cacn-1 Splicing factor Cactin, Caenorhabditis elegans

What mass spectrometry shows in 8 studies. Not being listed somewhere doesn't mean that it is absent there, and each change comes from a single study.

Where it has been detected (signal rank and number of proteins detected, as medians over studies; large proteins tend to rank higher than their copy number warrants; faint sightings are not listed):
* gonad	rank 1700 of 2500 (1 study)
* young adult	rank 2800 of 5200 (2 studies, 2700 to 2900)
* L4 larva	rank 3400 of 6000 (1 study)
* whole animal	rank 3400 of 5500 (2 studies, 3200 to 3600)
* whole organism	rank 3400 of 5300 (1 study)
* whole body	rank 3500 of 5300 (1 study)

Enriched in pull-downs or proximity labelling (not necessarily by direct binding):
* TurboID proximity-labelling pull-downs from adult Caenorhabditis elegans | TurboID::PRG-1 pull-down vs TurboID::PIE-1 3'UTR control | 6.2x (n=3)